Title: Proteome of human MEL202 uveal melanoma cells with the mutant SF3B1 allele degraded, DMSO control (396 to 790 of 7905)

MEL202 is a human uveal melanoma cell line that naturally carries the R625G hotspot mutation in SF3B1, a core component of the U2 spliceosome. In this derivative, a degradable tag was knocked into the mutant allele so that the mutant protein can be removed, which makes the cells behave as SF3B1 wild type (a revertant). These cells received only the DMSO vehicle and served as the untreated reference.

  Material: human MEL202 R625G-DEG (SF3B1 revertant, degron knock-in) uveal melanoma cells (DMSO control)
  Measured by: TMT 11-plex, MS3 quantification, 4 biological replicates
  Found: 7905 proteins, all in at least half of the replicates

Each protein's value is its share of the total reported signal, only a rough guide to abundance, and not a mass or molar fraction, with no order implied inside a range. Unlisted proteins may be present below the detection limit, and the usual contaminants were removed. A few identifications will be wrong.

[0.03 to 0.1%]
Gene,Protein
ABCE1,ATP-binding cassette sub-family E member 1
ACAT1,"Acetyl-CoA acetyltransferase, mitochondrial"
ACIN1,Apoptotic chromatin condensation inducer in the nucleus
ACSL1,Long-chain-fatty-acid--CoA ligase 1
ACTR3,Actin-related protein 3
ADNP,Activity-dependent neuroprotector homeobox protein
AGO2,Protein argonaute-2
AHSA1,Activator of 90 kDa heat shock protein ATPase homolog 1
AIFM1,"Apoptosis-inducing factor 1, mitochondrial"
AIMP1,Aminoacyl tRNA synthase complex-interacting multifunctional protein 1
AK2,"Adenylate kinase 2, mitochondrial"
AKAP1,"A-kinase anchor protein 1, mitochondrial"
AKAP9,A-kinase anchor protein 9
AKR1B1,Aldo-keto reductase family 1 member B1
ALDH18A1,Delta-1-pyrroline-5-carboxylate synthase
ALDH9A1,4-trimethylaminobutyraldehyde dehydrogenase
ALYREF,THO complex subunit 4
ANK2,Ankyrin-2
ANP32A,Acidic leucine-rich nuclear phosphoprotein 32 family member A
ANXA1,Annexin A1
ANXA4,Annexin A4
AP2M1,AP-2 complex subunit mu
APEX1,DNA repair nuclease/redox regulator APEX1
API5,Apoptosis inhibitor 5
ARCN1,Coatomer subunit delta
ATAD2,ATPase family AAA domain-containing protein 2
ATL3,Atlastin-3
ATP5F1C,"ATP synthase F(1) complex subunit gamma, mitochondrial"
ATP5PD,"ATP synthase peripheral stalk subunit d, mitochondrial"
ATP6V1A,V-type proton ATPase catalytic subunit A
ATP6V1C1,V-type proton ATPase subunit C 1
ATXN2L,Ataxin-2-like protein
BAZ1A,Bromodomain adjacent to zinc finger domain protein 1A
BCAP31,B-cell receptor-associated protein 31
BOD1L1,Biorientation of chromosomes in cell division protein 1-like 1
BOP1,Ribosome biogenesis protein BOP1
BZW2,eIF5-mimic protein 1
C1QBP,"Complement component 1 Q subcomponent-binding protein, mitochondrial"
CAPRIN1,Caprin-1
CAPZB,F-actin-capping protein subunit beta
CAST,Calpastatin
CBX3,Chromobox protein homolog 3
CCAR1,Cell division cycle and apoptosis regulator protein 1
CCT6A,T-complex protein 1 subunit zeta
CDC42,Cell division control protein 42 homolog
CDC42BPB,Serine/threonine-protein kinase MRCK beta
CDC5L,Cell division cycle 5-like protein
CEBPZ,CCAAT/enhancer-binding protein zeta
CEP170,Centrosomal protein of 170 kDa
CHAMP1,Chromosome alignment-maintaining phosphoprotein 1
CHERP,Calcium homeostasis endoplasmic reticulum protein
CIT,Citron Rho-interacting kinase
CLIC1,Chloride intracellular channel protein 1
CLIC4,Chloride intracellular channel protein 4
CLUH,Clustered mitochondria protein homolog
COL11A1,Collagen alpha-1(XI) chain
COPB2,Coatomer subunit beta'
CORO1C,Coronin-1C
COX5B,"Cytochrome c oxidase subunit 5B, mitochondrial"
CPNE3,Copine-3
CSNK2A1,Casein kinase II subunit alpha
CSTF3,Cleavage stimulation factor subunit 3
CTNNA1,Catenin alpha-1
CTSD,Cathepsin D
CUL1,Cullin-1
CUL3,Cullin-3
CUL4A,Cullin-4A
CUL4B,Cullin-4B
CYFIP1,Cytoplasmic FMR1-interacting protein 1
DBN1,Drebrin
DCTN1,Dynactin subunit 1
DDX1,ATP-dependent RNA helicase DDX1
DDX19A,ATP-dependent RNA helicase DDX19A
DDX24,ATP-dependent RNA helicase DDX24
DDX27,Probable ATP-dependent RNA helicase DDX27
DDX39B,Spliceosome RNA helicase DDX39B
DDX41,Probable ATP-dependent RNA helicase DDX41
DDX42,ATP-dependent RNA helicase DDX42
DECR1,"2,4-dienoyl-CoA reductase [(3E)-enoyl-CoA-producing], mitochondrial"
DHX30,ATP-dependent RNA helicase DHX30
DIDO1,Death-inducer obliterator 1
DKC1,H/ACA ribonucleoprotein complex subunit DKC1
DNAJB1,DnaJ homolog subfamily B member 1
DNAJC13,DnaJ homolog subfamily C member 13
DNAJC7,DnaJ homolog subfamily C member 7
DNM1L,Dynamin-1-like protein
DNM2,Dynamin-2
DYNC1LI1,Cytoplasmic dynein 1 light intermediate chain 1
E7EVH7,Kinesin light chain
EBNA1BP2,Probable rRNA-processing protein EBP2
ECPAS,Proteasome adapter and scaffold protein ECM29
EEF1B2,Elongation factor 1-beta
EHD4,EH domain-containing protein 4
EIF2A,Eukaryotic translation initiation factor 2A
EIF2S1,Eukaryotic translation initiation factor 2 subunit 1
EIF2S2,Eukaryotic translation initiation factor 2 subunit 2
EIF3CL,Eukaryotic translation initiation factor 3 subunit C-like protein
EIF3D,Eukaryotic translation initiation factor 3 subunit D
EIF3E,Eukaryotic translation initiation factor 3 subunit E
EIF3M,Eukaryotic translation initiation factor 3 subunit M
EIF4B,Eukaryotic translation initiation factor 4B
EIF4G3,Eukaryotic translation initiation factor 4 gamma 3
EIF5,Eukaryotic translation initiation factor 5
EMC1,ER membrane protein complex subunit 1
ENAH,Protein enabled homolog
EPB41L2,Band 4.1-like protein 2
EPB41L3,Band 4.1-like protein 3
EPS15,Epidermal growth factor receptor substrate 15
EPS8,Epidermal growth factor receptor kinase substrate 8
ERC1,ELKS/Rab6-interacting/CAST family member 1
ERP29,Endoplasmic reticulum resident protein 29
ERP44,Endoplasmic reticulum resident protein 44
ESF1,ESF1 homolog
ESYT1,Extended synaptotagmin-1
ETFB,Electron transfer flavoprotein subunit beta
EXOSC10,Exosome complex component 10
FAT1,Protocadherin Fat 1
FDFT1,Squalene synthase
FEN1,Flap endonuclease 1
FH,"Fumarate hydratase, mitochondrial"
FLII,Protein flightless-1 homolog
FTSJ3,pre-rRNA 2'-O-ribose RNA methyltransferase FTSJ3
FUBP1,Far upstream element-binding protein 1
FXR1,RNA-binding protein FXR1
G3BP2,Ras GTPase-activating protein-binding protein 2
GAK,Cyclin-G-associated kinase
GART,Trifunctional purine biosynthetic protein adenosine-3
GFPT1,Glutamine--fructose-6-phosphate aminotransferase [isomerizing] 1
GGH,Gamma-glutamyl hydrolase
GLG1,Golgi apparatus protein 1
GLOD4,Glyoxalase domain-containing protein 4
GLUD1,"Glutamate dehydrogenase 1, mitochondrial"
GNA13,Guanine nucleotide-binding protein subunit alpha-13
GNL3,Guanine nucleotide-binding protein-like 3
GOT2,"Aspartate aminotransferase, mitochondrial"
GSPT1,Eukaryotic peptide chain release factor GTP-binding subunit ERF3A
GSR,"Glutathione reductase, mitochondrial"
GSTO1,Glutathione S-transferase omega-1
GTPBP10,GTP-binding protein 10
H2AZ2,Histone H2A.V
HCFC1,Host cell factor 1
HDGF,Hepatoma-derived growth factor
HMGCS1,"Hydroxymethylglutaryl-CoA synthase, cytoplasmic"
HNRNPA3,Heterogeneous nuclear ribonucleoprotein A3
HNRNPDL,Heterogeneous nuclear ribonucleoprotein D-like
HNRNPF,Heterogeneous nuclear ribonucleoprotein F
HNRNPUL1,Heterogeneous nuclear ribonucleoprotein U-like protein 1
HNRNPUL2,Heterogeneous nuclear ribonucleoprotein U-like protein 2
HTATSF1,17S U2 SnRNP complex component HTATSF1
IDE,Insulin-degrading enzyme
IDH2,"Isocitrate dehydrogenase [NADP], mitochondrial"
IGF2BP3,Insulin-like growth factor 2 mRNA-binding protein 3
ILF2,Interleukin enhancer-binding factor 2
IPO5,Importin-5
ITGB1,Integrin beta-1
ITPA,Inosine triphosphate pyrophosphatase
KIF11,Kinesin-like protein KIF11
KIF4A,Chromosome-associated kinesin KIF4A
KPNA2,Importin subunit alpha-1
LAMB1,Laminin subunit beta-1
LAP3,Cytosol aminopeptidase
LGALS3,Galectin-3
LIG1,DNA ligase 1
LMNB2,Lamin-B2
LONP1,"Lon protease homolog, mitochondrial"
LRRC47,Leucine-rich repeat-containing protein 47
LRRC59,Leucine-rich repeat-containing protein 59
LTA4H,Leukotriene A-4 hydrolase
LUC7L2,Putative RNA-binding protein Luc7-like 2
LUZP1,Leucine zipper protein 1
LYAR,Cell growth-regulating nucleolar protein
MACROH2A1,Core histone macro-H2A.1
MAP1B,Microtubule-associated protein 1B
MAP2K2,Dual specificity mitogen-activated protein kinase kinase 2
MARCKS,Myristoylated alanine-rich C-kinase substrate
MCM2,DNA replication licensing factor MCM2
MCM4,DNA replication licensing factor MCM4
MCM6,DNA replication licensing factor MCM6
MCM7,DNA replication licensing factor MCM7
MDH1,"Malate dehydrogenase, cytoplasmic"
MDN1,Midasin
MSH2,DNA mismatch repair protein Msh2
MSH6,DNA mismatch repair protein Msh6
MTA2,Metastasis-associated protein MTA2
MTHFD1L,"Monofunctional C1-tetrahydrofolate synthase, mitochondrial"
MTOR,Serine/threonine-protein kinase mTOR
MTREX,Exosome RNA helicase MTR4
MYCBP2,E3 ubiquitin-protein ligase MYCBP2
MYL12B,Myosin regulatory light chain 12B
MYL6,Myosin light polypeptide 6
MYO10,Unconventional myosin-X
MYO18A,Unconventional myosin-XVIIIa
MYO6,Unconventional myosin-VI
MYO9B,Unconventional myosin-IXb
MYOF,Myoferlin
NAA50,N-alpha-acetyltransferase 50
NAP1L1,Nucleosome assembly protein 1-like 1
NCAPD2,Condensin complex subunit 1
NCKAP1,Nck-associated protein 1
NDUFS1,"NADH-ubiquinone oxidoreductase 75 kDa subunit, mitochondrial"
NDUFS2,"NADH dehydrogenase [ubiquinone] iron-sulfur protein 2, mitochondrial"
NIFK,MKI67 FHA domain-interacting nucleolar phosphoprotein
NLN,"Neurolysin, mitochondrial"
NOC2L,Nucleolar complex protein 2 homolog
NOC3L,Nucleolar complex protein 3 homolog
NOC4L,Nucleolar complex protein 4 homolog
NOP14,Nucleolar protein 14
NUCB1,Nucleobindin-1
NUP107,Nuclear pore complex protein Nup107
NUP133,Nuclear pore complex protein Nup133
NUP153,Nuclear pore complex protein Nup153
NUP155,Nuclear pore complex protein Nup155
NUP93,Nuclear pore complex protein Nup93
NUP98,Nuclear pore complex protein Nup98-Nup96
OGT,UDP-N-acetylglucosamine--peptide N-acetylglucosaminyltransferase 110 kDa subunit
OLA1,Obg-like ATPase 1
OSBPL8,Oxysterol-binding protein-related protein 8
P4HA1,Prolyl 4-hydroxylase subunit alpha-1
PABPC4,Polyadenylate-binding protein 4
PACSIN2,Protein kinase C and casein kinase substrate in neurons protein 2
PAK2,Serine/threonine-protein kinase PAK 2
PARK7,Parkinson disease protein 7
PBK,Lymphokine-activated killer T-cell-originated protein kinase
PBRM1,Protein polybromo-1
PCM1,Pericentriolar material 1 protein
PCYOX1,Prenylcysteine oxidase 1
PDAP1,28 kDa heat- and acid-stable phosphoprotein
PDIA6,Protein disulfide-isomerase A6
PFAS,Phosphoribosylformylglycinamidine synthase
PFKM,"ATP-dependent 6-phosphofructokinase, muscle type"
PFKP,"ATP-dependent 6-phosphofructokinase, platelet type"
PGD,"6-phosphogluconate dehydrogenase, decarboxylating"
PGM2,Phosphopentomutase
PHIP,PH-interacting protein
PITPNB,Phosphatidylinositol transfer protein beta isoform
PLAA,Phospholipase A-2-activating protein
PLOD1,"Procollagen-lysine,2-oxoglutarate 5-dioxygenase 1"
PLOD3,Multifunctional procollagen lysine hydroxylase and glycosyltransferase LH3
PMPCA,Mitochondrial-processing peptidase subunit alpha
PNN,Pinin
PNP,Purine nucleoside phosphorylase
POLR2A,DNA-directed RNA polymerase II subunit RPB1
POR,NADPH--cytochrome P450 reductase
PPID,Peptidyl-prolyl cis-trans isomerase D
PPM1G,Protein phosphatase 1G
PPP1R12A,Protein phosphatase 1 regulatory subunit 12A
PPP6R3,Serine/threonine-protein phosphatase 6 regulatory subunit 3
PRDX2,Peroxiredoxin-2
PRDX6,Peroxiredoxin-6
PRKAR1A,cAMP-dependent protein kinase type I-alpha regulatory subunit
PRKCSH,Glucosidase 2 subunit beta
PRPF40A,Pre-mRNA-processing factor 40 homolog A
PRPF6,Pre-mRNA-processing factor 6
PSAT1,Phosphoserine aminotransferase
PSIP1,PC4 and SFRS1-interacting protein
PSMA3,Proteasome subunit alpha type-3
PSMC4,26S proteasome regulatory subunit 6B
PSMC6,26S proteasome regulatory subunit 10B
PSMD12,26S proteasome non-ATPase regulatory subunit 12
PSMD13,26S proteasome non-ATPase regulatory subunit 13
PSME1,Proteasome activator complex subunit 1
PSME3,Proteasome activator complex subunit 3
PTBP1,Polypyrimidine tract-binding protein 1
PTPN11,Tyrosine-protein phosphatase non-receptor type 11
PUM3,Pumilio homolog 3
RAB10,Ras-related protein Rab-10
RAB38,Ras-related protein Rab-38
RAB3GAP2,Rab3 GTPase-activating protein non-catalytic subunit
RABEP1,Rab GTPase-binding effector protein 1
RAI14,Ankycorbin
RBBP7,Histone-binding protein RBBP7
RBM25,RNA-binding protein 25
RBM39,RNA-binding protein 39
RCC1,Regulator of chromosome condensation
RCC2,Protein RCC2
RCN1,Reticulocalbin-1
RHOA,Transforming protein RhoA
RNF20,E3 ubiquitin-protein ligase BRE1A
RNMT,mRNA cap guanine-N(7) methyltransferase
RNPEP,Aminopeptidase B
ROCK2,Rho-associated protein kinase 2
RPA1,Replication protein A 70 kDa DNA-binding subunit
RPAP3,RNA polymerase II-associated protein 3
RPL12,Large ribosomal subunit protein uL11
RPL14,Large ribosomal subunit protein eL14
RPL21,Large ribosomal subunit protein eL21
RPL23,Large ribosomal subunit protein uL14
RPL26,Large ribosomal subunit protein uL24
RPL27,Large ribosomal subunit protein eL27
RPL30,Large ribosomal subunit protein eL30
RPL32,Large ribosomal subunit protein eL32
RPL38,Large ribosomal subunit protein eL38
RPL8,Large ribosomal subunit protein uL2
RPL9,Large ribosomal subunit protein uL6
RPN2,Dolichyl-diphosphooligosaccharide--protein glycosyltransferase subunit 2
RPS10,Small ribosomal subunit protein eS10
RPS11,Small ribosomal subunit protein uS17
RPS15A,Small ribosomal subunit protein uS8
RPS17,Small ribosomal subunit protein eS17
RPS18,Small ribosomal subunit protein uS13
RPS19,Small ribosomal subunit protein eS19
RPS25,Small ribosomal subunit protein eS25
RPS7,Small ribosomal subunit protein eS7
RPS8,Small ribosomal subunit protein eS8
RRP12,RRP12-like protein
RTCB,RNA-splicing ligase RtcB homolog
RTN4,Reticulon-4
RTRAF,"RNA transcription, translation and transport factor protein"
RUVBL1,RuvB-like 1
SAFB,Scaffold attachment factor B1
SARS1,"Serine--tRNA ligase, cytoplasmic"
SART1,U4/U6.U5 tri-snRNP-associated protein 1
SART3,"Spliceosome associated factor 3, U4/U6 recycling protein"
SCP2,Sterol carrier protein 2
SCRIB,Protein scribble homolog
SDHA,"Succinate dehydrogenase [ubiquinone] flavoprotein subunit, mitochondrial"
SEC23IP,SEC23-interacting protein
SEC31A,Protein transport protein Sec31A
SEPTIN11,Septin-11
SEPTIN2,Septin-2
SF3A3,Splicing factor 3A subunit 3
SHMT2,"Serine hydroxymethyltransferase, mitochondrial"
SKIC3,Superkiller complex protein 3
SLC25A6,ADP/ATP translocase 3
SMARCC1,SWI/SNF complex subunit SMARCC1
SMARCC2,SWI/SNF complex subunit SMARCC2
SNRNP70,U1 small nuclear ribonucleoprotein 70 kDa
SNRPA1,U2 small nuclear ribonucleoprotein A'
SNRPD2,Small nuclear ribonucleoprotein Sm D2
SON,Protein SON
SPAG9,C-Jun-amino-terminal kinase-interacting protein 4
SQLE,Squalene monooxygenase
SRP68,Signal recognition particle subunit SRP68
SRP72,Signal recognition particle subunit SRP72
SRSF1,Serine/arginine-rich splicing factor 1
SSRP1,FACT complex subunit SSRP1
STAT1,Signal transducer and activator of transcription 1-alpha/beta
STMN1,Stathmin
STRAP,Serine-threonine kinase receptor-associated protein
SUMO2,Small ubiquitin-related modifier 2
SUPT5H,Transcription elongation factor SPT5
SUPT6H,Transcription elongation factor SPT6
SYMPK,Symplekin
TAGLN2,Transgelin-2
TBCA,Tubulin-specific chaperone A
TBL3,Transducin beta-like protein 3
TCERG1,Transcription elongation regulator 1
TCOF1,Treacle protein
THOC2,THO complex subunit 2
TIMM44,Mitochondrial import inner membrane translocase subunit TIM44
TJP2,Tight junction protein 2
TMPO,"Lamina-associated polypeptide 2, isoform alpha"
TNKS1BP1,182 kDa tankyrase-1-binding protein
TOMM70,Mitochondrial import receptor subunit TOM70
TP53BP1,TP53-binding protein 1
TPM3,Tropomyosin alpha-3 chain
TPP2,Tripeptidyl-peptidase 2
TPT1,Translationally-controlled tumor protein
TPX2,Targeting protein for Xklp2
TRAP1,"Heat shock protein 75 kDa, mitochondrial"
TRIM25,E3 ubiquitin/ISG15 ligase TRIM25
TRMT10C,tRNA methyltransferase 10 homolog C
TSR1,Pre-rRNA-processing protein TSR1 homolog
TTLL12,Tubulin--tyrosine ligase-like protein 12
TUBA1A,Tubulin alpha-1A chain
TXLNA,Alpha-taxilin
TXN,Thioredoxin
TXNRD1,"Thioredoxin reductase 1, cytoplasmic"
U2SURP,U2 snRNP-associated SURP motif-containing protein
UBAP2L,Ubiquitin-associated protein 2-like
UBE2O,(E3-independent) E2 ubiquitin-conjugating enzyme
UBR5,E3 ubiquitin-protein ligase UBR5
UNC45A,Protein unc-45 homolog A
UPF1,Regulator of nonsense transcripts 1
USO1,General vesicular transport factor p115
USP14,Ubiquitin carboxyl-terminal hydrolase 14
USP7,Ubiquitin carboxyl-terminal hydrolase 7
USP9X,Ubiquitin carboxyl-terminal hydrolase 9X
UTP14A,U3 small nucleolar RNA-associated protein 14 homolog A
VAT1,Synaptic vesicle membrane protein VAT-1 homolog
VDAC2,Non-selective voltage-gated ion channel VDAC2
VPS13C,Intermembrane lipid transfer protein VPS13C
VPS35,Vacuolar protein sorting-associated protein 35
VWA8,von Willebrand factor A domain-containing protein 8
WARS1,"Tryptophan--tRNA ligase, cytoplasmic"
WASHC5,WASH complex subunit 5
WBP11,WW domain-binding protein 11
WDR1,WD repeat-containing protein 1
WDR3,WD repeat-containing protein 3
XPO7,Exportin-7
YBX3,Y-box-binding protein 3
YLPM1,YLP motif-containing protein 1
YWHAH,14-3-3 protein eta
ZC3HAV1,Zinc finger CCCH-type antiviral protein 1
ZNF638,Zinc finger protein 638